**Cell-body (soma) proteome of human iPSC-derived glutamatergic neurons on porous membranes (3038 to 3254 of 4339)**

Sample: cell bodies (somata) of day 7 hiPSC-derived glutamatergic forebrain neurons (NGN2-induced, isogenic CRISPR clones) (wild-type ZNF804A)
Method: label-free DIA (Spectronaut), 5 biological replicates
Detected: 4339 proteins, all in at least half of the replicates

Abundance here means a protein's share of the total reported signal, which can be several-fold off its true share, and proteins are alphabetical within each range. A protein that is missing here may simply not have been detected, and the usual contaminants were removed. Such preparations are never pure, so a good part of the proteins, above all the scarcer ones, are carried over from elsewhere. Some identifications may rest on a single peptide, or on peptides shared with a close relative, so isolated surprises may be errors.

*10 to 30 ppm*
ABCF2 – ATP-binding cassette sub-family F member 2
ABCF3 – ATP-binding cassette sub-family F member 3
ABI1 – Abl interactor 1 — annotated in: cytoplasm and nucleus
AGL – Glycogen debranching enzyme — annotated in: cytoplasm
AHCYL2 – Adenosylhomocysteinase 3 — annotated in: cytoplasm and microsome
AHNAK – Neuroblast differentiation-associated protein AHNAK — annotated in: nucleus
AKT3 – RAC-gamma serine/threonine-protein kinase — annotated in: nucleus and cytoplasm
ALDH1A1 – Aldehyde dehydrogenase 1A1 — annotated in: cytoplasm and cytosol
ALDH1L2 – Mitochondrial 10-formyltetrahydrofolate dehydrogenase — annotated in: mitochondrion
ALDH5A1 – Succinate-semialdehyde dehydrogenase, mitochondrial — annotated in: mitochondrion
ANKS1A – Ankyrin repeat and SAM domain-containing protein 1A — annotated in: cytoplasm and cell projection
APBA2 – Amyloid-beta A4 precursor protein-binding family A member 2
ARHGEF7 – Rho guanine nucleotide exchange factor 7
ARMCX1 – Armadillo repeat-containing X-linked protein 1 — annotated in: mitochondrion
ARMT1 – Damage-control phosphatase ARMT1
ASAP1 – Arf-GAP with SH3 domain, ANK repeat and PH domain-containing protein 1 — annotated in: cytoplasm and membrane
ASPSCR1 – Tether containing UBX domain for GLUT4 — annotated in: endomembrane system and endoplasmic reticulum
ATP13A1 – Endoplasmic reticulum transmembrane helix translocase — annotated in: endoplasmic reticulum
B4GALNT1 – Beta-1,4 N-acetylgalactosaminyltransferase 1 — annotated in: Golgi
BAG1 – BAG family molecular chaperone regulator 1 — annotated in: nucleus and cytoplasm
BDH2 – Dehydrogenase/reductase SDR family member 6 — annotated in: cytoplasm
BLTP2 – Bridge-like lipid transfer protein family member 2 — annotated in: cell membrane and endoplasmic reticulum
BNIP3L/BNIP3 – BCL2/adenovirus E1B 19 kDa protein-interacting protein 3-like — annotated in: nucleus and endoplasmic reticulum
BRMS1L – Breast cancer metastasis-suppressor 1-like protein — annotated in: nucleus
BSDC1 – BSD domain-containing protein 1
CAMK2B – Calcium/calmodulin-dependent protein kinase type II subunit beta — annotated in: cytoplasm and cytoskeleton
CBL – E3 ubiquitin-protein ligase CBL — annotated in: cytoplasm and cell membrane
CCDC25 – Coiled-coil domain-containing protein 25 — annotated in: cell membrane and endomembrane system
CCDC50 – Coiled-coil domain-containing protein 50 — annotated in: cytoplasm
CDC23 – Cell division cycle protein 23 homolog
CDK7 – Cyclin-dependent kinase 7 — annotated in: nucleus and cytoplasm
CDKN1C – Cyclin-dependent kinase inhibitor 1C — annotated in: nucleus
CEMIP2 – Cell surface hyaluronidase CEMIP2 — annotated in: cell membrane
CLPTM1L – Lipid scramblase CLPTM1L — annotated in: endoplasmic reticulum
CMIP – C-Maf-inducing protein — annotated in: nucleus and cytoplasm
COL26A1 – Collagen alpha-1(XXVI) chain — annotated in: secreted and extracellular space
COMMD2 – COMM domain-containing protein 2 — annotated in: cytoplasm
CPEB4 – Cytoplasmic polyadenylation element-binding protein 4 — annotated in: cytoplasm and cell projection
CZIB – CXXC motif containing zinc binding protein
DBI – Acyl-CoA-binding protein — annotated in: endoplasmic reticulum and Golgi
DBT – Lipoamide acyltransferase component of branched-chain alpha-keto acid dehydrogenase complex, mitochondrial — annotated in: mitochondrion
DHRS1 – Dehydrogenase/reductase SDR family member 1 — annotated in: endoplasmic reticulum
DHX38 – Pre-mRNA-splicing factor ATP-dependent RNA helicase PRP16 — annotated in: nucleus
DNAJC17 – DnaJ homolog subfamily C member 17 — annotated in: cytoplasm and nucleus
DNAJC5 – DnaJ homolog subfamily C member 5 — annotated in: cytoplasm and cytosol
DNM3 – Dynamin-3 — annotated in: cytoplasm and cytoskeleton
DYNLT1 – Dynein light chain Tctex-type 1 — annotated in: Golgi and cytoplasm
EDC3 – Enhancer of mRNA-decapping protein 3 — annotated in: cytoplasm and p-body
EIF4ENIF1 – Eukaryotic translation initiation factor 4E transporter — annotated in: cytoplasm and p-body
ELOC – Elongin-C — annotated in: nucleus
EMD – Emerin — annotated in: nucleus
ENO3 – Beta-enolase — annotated in: cytoplasm
EXOSC3 – Exosome complex component RRP40 — annotated in: cytoplasm and nucleus
FAH – Fumarylacetoacetase
FKBP5 – Peptidyl-prolyl cis-trans isomerase FKBP5 — annotated in: cytoplasm and nucleus
FNTA – Protein farnesyltransferase/geranylgeranyltransferase type-1 subunit alpha
FUT8 – Alpha-(1,6)-fucosyltransferase — annotated in: Golgi
GABBR2 – Gamma-aminobutyric acid type B receptor subunit 2 — annotated in: cell membrane and postsynaptic cell membrane
GADD45GIP1 – Large ribosomal subunit protein mL64 — annotated in: mitochondrion and nucleus
GALNS – N-acetylgalactosamine-6-sulfatase — annotated in: lysosome
GCLC – Glutamate--cysteine ligase catalytic subunit
GID8 – Glucose-induced degradation protein 8 homolog — annotated in: cytoplasm and nucleus
GLMN – Glomulin
GLRX5 – Glutaredoxin-related protein 5, mitochondrial — annotated in: mitochondrion
GM2A – Ganglioside GM2 activator — annotated in: lysosome
GMIP – GEM-interacting protein
GPC1 – Glypican-1 — annotated in: cell membrane and endosome
GPR155 – Lysosomal cholesterol signaling protein — annotated in: lysosome
GTPBP4 – GTP-binding protein 4 — annotated in: nucleus and nucleolus
GUK1 – Guanylate kinase — annotated in: photoreceptor inner segment and cytoplasm
HAT1 – Histone acetyltransferase type B catalytic subunit — annotated in: nucleus and mitochondrion
HEATR3 – HEAT repeat-containing protein 3
HERC1 – Probable E3 ubiquitin-protein ligase HERC1 — annotated in: membrane and cytoplasm
HINT3 – Adenosine 5'-monophosphoramidase HINT3 — annotated in: cytoplasm and nucleus
HPCA – Neuron-specific calcium-binding protein hippocalcin — annotated in: cytoplasm and cytosol
HS1BP3 – HCLS1-binding protein 3
HSPA14 – Heat shock 70 kDa protein 14 — annotated in: cytoplasm and cytosol
IPO11 – Importin-11 — annotated in: cytoplasm and nucleus
IQGAP1 – Ras GTPase-activating-like protein IQGAP1 — annotated in: cell membrane and nucleus
ISLR2 – Immunoglobulin superfamily containing leucine-rich repeat protein 2 — annotated in: cell membrane
ISYNA1 – Inositol-3-phosphate synthase 1 — annotated in: cytoplasm
ITPK1 – Inositol-tetrakisphosphate 1-kinase
JPT1 – Jupiter microtubule associated homolog 1 — annotated in: nucleus and cytoplasm
KCNB2 – Potassium voltage-gated channel subfamily B member 2 — annotated in: cell membrane and perikaryon
KCNQ2 – Potassium voltage-gated channel subfamily KQT member 2 — annotated in: cell membrane
KIAA0930 – Uncharacterized protein KIAA0930
KIAA1549 – UPF0606 protein KIAA1549 — annotated in: membrane and cell projection
KLHL42 – Kelch-like protein 42 — annotated in: cytoplasm and cytoskeleton
LAMTOR5 – Ragulator complex protein LAMTOR5 — annotated in: lysosome and cytoplasm
LARP4 – La-related protein 4 — annotated in: cytoplasm and stress granule
LDLR – Low-density lipoprotein receptor — annotated in: cell membrane and membrane
LNPEP – Leucyl-cystinyl aminopeptidase — annotated in: cell membrane and secreted
LPCAT3 – Lysophospholipid acyltransferase 5 — annotated in: endoplasmic reticulum
LRCH2 – Leucine-rich repeat and calponin homology domain-containing protein 2
LYZ – Lysozyme C — annotated in: secreted
MAP4K5 – Mitogen-activated protein kinase kinase kinase kinase 5 — annotated in: cytoplasm
MAPKAPK2 – MAP kinase-activated protein kinase 2 — annotated in: cytoplasm and nucleus
MARK2 – Serine/threonine-protein kinase MARK2 — annotated in: cell membrane and cytoplasm
MCU – Calcium uniporter protein, mitochondrial — annotated in: mitochondrion
MDC1 – Mediator of DNA damage checkpoint protein 1 — annotated in: nucleus and chromosome
METTL9 – Protein-L-histidine N-pros-methyltransferase — annotated in: endoplasmic reticulum and mitochondrion
MICALL1 – MICAL-like protein 1 — annotated in: recycling endosome membrane and late endosome membrane
MMP15 – Matrix metalloproteinase-15 — annotated in: membrane
MRPL3 – Large ribosomal subunit protein uL3m — annotated in: mitochondrion
MRPL48 – Large ribosomal subunit protein mL48 — annotated in: mitochondrion
MRPS15 – Small ribosomal subunit protein uS15m — annotated in: mitochondrion
MRPS9 – Small ribosomal subunit protein uS9m — annotated in: mitochondrion
MSH3 – DNA mismatch repair protein Msh3
MTOR – Serine/threonine-protein kinase mTOR — annotated in: lysosome and endoplasmic reticulum
NAA25 – N-alpha-acetyltransferase 25, NatB auxiliary subunit — annotated in: cytoplasm
NADK2 – NAD kinase 2, mitochondrial — annotated in: mitochondrion
NDUFA12 – NADH dehydrogenase [ubiquinone] 1 alpha subcomplex subunit 12 — annotated in: mitochondrion
NEK9 – Serine/threonine-protein kinase Nek9 — annotated in: cytoplasm and nucleus
NGFR – Tumor necrosis factor receptor superfamily member 16 — annotated in: cell membrane and cytoplasm
NPTN – Neuroplastin — annotated in: cell membrane and postsynaptic density
NRBP2 – Nuclear receptor-binding protein 2 — annotated in: cytoplasm
NRXN1 – Neurexin-1 — annotated in: presynaptic cell membrane
NRXN2 – Neurexin-2 — annotated in: presynaptic cell membrane
NUDT16 – U8 snoRNA-decapping enzyme — annotated in: nucleus and nucleoplasm
NUDT2 – Bis(5'-nucleosyl)-tetraphosphatase [asymmetrical]
OSBPL9 – Oxysterol-binding protein-related protein 9 — annotated in: late endosome membrane and Golgi
PALS2 – Protein PALS2 — annotated in: membrane
PARD6A – Partitioning defective 6 homolog alpha — annotated in: cytoplasm and cell membrane
PBRM1 – Protein polybromo-1 — annotated in: nucleus
PCDHA7/PCDHA6/PCDHA4/… – Protocadherin alpha-7 — annotated in: cell membrane
PDE2A – cGMP-dependent 3',5'-cyclic phosphodiesterase — annotated in: cell membrane and mitochondrion
PDE4DIP – Myomegalin — annotated in: Golgi and cytoplasm
PELI2 – E3 ubiquitin-protein ligase pellino homolog 2
PFKFB3 – 6-phosphofructo-2-kinase/fructose-2,6-bisphosphatase 3
PGK2 – Phosphoglycerate kinase 2 — annotated in: cytoplasm
PIAS4 – E3 SUMO-protein ligase PIAS4 — annotated in: nucleus and pml body
PITPNA – Phosphatidylinositol transfer protein alpha isoform — annotated in: cytoplasm and nucleus
PLOD3 – Multifunctional procollagen lysine hydroxylase and glycosyltransferase LH3 — annotated in: rough endoplasmic reticulum and endoplasmic reticulum
PLPPR3 – Phospholipid phosphatase-related protein type 3 — annotated in: membrane
PLXNA2 – Plexin-A2 — annotated in: cell membrane
PNKD – Probable thioesterase PNKD — annotated in: cell membrane and mitochondrion
POLR3D – DNA-directed RNA polymerase III subunit RPC4 — annotated in: nucleus
PPFIA3 – Liprin-alpha-3 — annotated in: cytoplasm and cytoplasmic vesicle
PPIP5K2 – Inositol hexakisphosphate and diphosphoinositol-pentakisphosphate kinase 2 — annotated in: cytoplasm and cytosol
PPP4R1 – Serine/threonine-protein phosphatase 4 regulatory subunit 1
PPP6C – Serine/threonine-protein phosphatase 6 catalytic subunit — annotated in: mitochondrion and cytoplasm
PRPF3 – U4/U6 small nuclear ribonucleoprotein Prp3 — annotated in: nucleus
PRR36 – Proline-rich protein 36
PSME2 – Proteasome activator complex subunit 2
PTGES2 – Prostaglandin E synthase 2 — annotated in: Golgi and cytoplasm
PTPRF – Receptor-type tyrosine-protein phosphatase F — annotated in: membrane
PTRH2 – Peptidyl-tRNA hydrolase 2, mitochondrial — annotated in: mitochondrion
PUDP – Pseudouridine-5'-phosphatase
RAB39B – Ras-related protein Rab-39B — annotated in: cell membrane and cytoplasmic vesicle membrane
RAB4B – Ras-related protein Rab-4B — annotated in: cell membrane and early endosome membrane
RABEP1 – Rab GTPase-binding effector protein 1 — annotated in: cytoplasm and early endosome
RALGAPB – Ral GTPase-activating protein subunit beta
RBM15B – Putative RNA-binding protein 15B — annotated in: nucleus and nucleoplasm
RBM27 – RNA-binding protein 27 — annotated in: cytoplasm and nucleus
RDH13 – Retinol dehydrogenase 13 — annotated in: mitochondrion
RELCH – RAB11-binding protein RELCH
RETREG3 – Reticulophagy regulator 3 — annotated in: endoplasmic reticulum
RHOC – Rho-related GTP-binding protein RhoC — annotated in: cell membrane and cleavage furrow
RIPOR1 – Rho family-interacting cell polarization regulator 1 — annotated in: cytoplasm and Golgi
RP2 – Protein XRP2 — annotated in: cell membrane and cell projection
RPAP3 – RNA polymerase II-associated protein 3
RPLP0P6 – Putative ribosomal protein uL10-like
RPTOR – Regulatory-associated protein of mTOR — annotated in: lysosome and cytoplasm
RRP12 – RRP12-like protein — annotated in: nucleus and nucleolus
RRP15 – RRP15-like protein
RTN1 – Reticulon-1 — annotated in: endoplasmic reticulum and Golgi
SCG2 – Secretogranin-2 — annotated in: secreted
SEC23B – Protein transport protein Sec23B — annotated in: cytoplasmic vesicle and copii-coated vesicle membrane
SEMA3C – Semaphorin-3C — annotated in: secreted
SFXN3 – Sideroflexin-3 — annotated in: mitochondrion
SIPA1L2 – Signal-induced proliferation-associated 1-like protein 2
SIPA1L3 – Signal-induced proliferation-associated 1-like protein 3 — annotated in: apical cell membrane
SIRT2 – NAD-dependent protein deacetylase sirtuin-2 — annotated in: nucleus and cytoplasm
SLC16A1 – Monocarboxylate transporter 1 — annotated in: cell membrane and basolateral cell membrane
SMARCA1 – SWI/SNF-related matrix-associated actin-dependent regulator of chromatin subfamily A member 1 — annotated in: nucleus and chromosome
SMPD4 – Sphingomyelin phosphodiesterase 4 — annotated in: endoplasmic reticulum and Golgi
SMS – Spermine synthase
SPRYD7 – SPRY domain-containing protein 7
SQSTM1 – Sequestosome-1 — annotated in: cytoplasmic vesicle and autophagosome
SRPK1 – SRSF protein kinase 1 — annotated in: cytoplasm and nucleus
SRPRA – Signal recognition particle receptor subunit alpha — annotated in: endoplasmic reticulum
SUN2 – SUN domain-containing protein 2 — annotated in: nucleus and endosome membrane
SV2A – Synaptic vesicle glycoprotein 2A — annotated in: presynapse and cytoplasmic vesicle
TAOK1 – Serine/threonine-protein kinase TAO1 — annotated in: cytoplasm
THOC2 – THO complex subunit 2 — annotated in: nucleus and cytoplasm
TIMM21 – Mitochondrial import inner membrane translocase subunit Tim21 — annotated in: mitochondrion
TMEM126A – Transmembrane protein 126A — annotated in: mitochondrion
TMEM181 – Transmembrane protein 181 — annotated in: membrane
TMUB1 – Transmembrane and ubiquitin-like domain-containing protein 1 — annotated in: membrane and postsynaptic cell membrane
TNRC6A/TNRC6C – Trinucleotide repeat-containing gene 6A protein — annotated in: cytoplasm and p-body
TOR1A – Torsin-1A — annotated in: endoplasmic reticulum and nucleus
TOR1AIP2 – Torsin-1A-interacting protein 2 — annotated in: endoplasmic reticulum and nucleus
TRAPPC1 – Trafficking protein particle complex subunit 1 — annotated in: Golgi and endoplasmic reticulum
TRAPPC6B – Trafficking protein particle complex subunit 6B — annotated in: Golgi and endoplasmic reticulum
TRMT6 – tRNA (adenine(58)-N(1))-methyltransferase non-catalytic subunit TRM6 — annotated in: nucleus
TRRAP – Transformation/transcription domain-associated protein
TSNAX – Translin-associated protein X — annotated in: cytoplasm and perinuclear region
TSSC4 – U5 small nuclear ribonucleoprotein TSSC4 — annotated in: nucleus and cytoplasm
TXNL4A – Thioredoxin-like protein 4A — annotated in: nucleus
UBE2O – (E3-independent) E2 ubiquitin-conjugating enzyme — annotated in: cytoplasm and nucleus
UBQLN2 – Ubiquilin-2 — annotated in: cytoplasm and nucleus
UFM1 – Ubiquitin-fold modifier 1 — annotated in: nucleus and cytoplasm
UQCC1 – Ubiquinol-cytochrome c reductase complex assembly factor 1 — annotated in: mitochondrion and cytoplasmic vesicle
USP12/USP46 – Ubiquitin carboxyl-terminal hydrolase 12 — annotated in: nucleus and cytoplasm
USP15 – Ubiquitin carboxyl-terminal hydrolase 15 — annotated in: cytoplasm and nucleus
VCPIP1 – Deubiquitinating protein VCPIP1 — annotated in: nucleus and cytoplasm
VEZT – Vezatin — annotated in: cell membrane and cell projection
WASHC4 – WASH complex subunit 4 — annotated in: early endosome
WDR26 – WD repeat-containing protein 26 — annotated in: cytoplasm and nucleus
WDR48 – WD repeat-containing protein 48 — annotated in: nucleus and cytoplasm
WDR6 – tRNA (34-2'-O)-methyltransferase regulator WDR6 — annotated in: cytoplasm
XRCC4 – DNA repair protein XRCC4 — annotated in: nucleus and chromosome
YEATS4 – YEATS domain-containing protein 4 — annotated in: nucleus
ZFPL1 – Zinc finger protein-like 1 — annotated in: Golgi
ZNF318 – Zinc finger protein 318 — annotated in: nucleus
ZNF609 – Zinc finger protein 609 — annotated in: nucleus
ZP1 – Zona pellucida sperm-binding protein 1 — annotated in: zona pellucida and cell membrane